Schizosaccharomyces pombe Apoptosis-inducing factor 1 (aif1)

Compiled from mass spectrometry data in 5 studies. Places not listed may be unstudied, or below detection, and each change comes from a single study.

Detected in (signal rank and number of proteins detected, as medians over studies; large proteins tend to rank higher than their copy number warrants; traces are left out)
- cultured cells | #1100 of 2400 (3 studies, 940 to 1500)

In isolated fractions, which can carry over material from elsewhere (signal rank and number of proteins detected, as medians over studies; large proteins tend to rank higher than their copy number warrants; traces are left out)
- cultured cells, culture medium | #280 of 2800 (1 study)

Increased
- thiamine (4 h, slp1 repression) vs 0 h — fission yeast p41-nmt1:slp1 cells grown in EMM — 1.5-fold (n=4)
- thiamine (5 h, slp1 repression) vs 0 h — fission yeast p41-nmt1:slp1 cells grown in EMM — 1.5-fold (n=4)
- phosphate-free medium for 4 h vs before starvation — Schizosaccharomyces pombe whole-cell lysates — 2.8-fold
- phosphate-free medium for 8 h vs before starvation — Schizosaccharomyces pombe whole-cell lysates — 6.4-fold
- phosphate-free medium for 12 h vs before starvation — Schizosaccharomyces pombe whole-cell lysates — 7.8-fold
- phosphate-free medium for 24 h vs before starvation — Schizosaccharomyces pombe whole-cell lysates — 9.8-fold
- phosphate starvation for 12 h vs phosphate-replete medium — culture medium of Schizosaccharomyces pombe cells grown in defined synthetic medium for 12 h — 1.5-fold (n=3)